## Dmel\CG31637, LD35051p, Drosophila melanogaster

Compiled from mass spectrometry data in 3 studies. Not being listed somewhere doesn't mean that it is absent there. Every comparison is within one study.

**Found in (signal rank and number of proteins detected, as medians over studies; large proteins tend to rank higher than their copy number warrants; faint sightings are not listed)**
• larva | #2200 of 5000 (1 study)
• prepupa | #2800 of 6900 (1 study)
• head | #3700 of 5800 (2 studies, 3500 to 3900)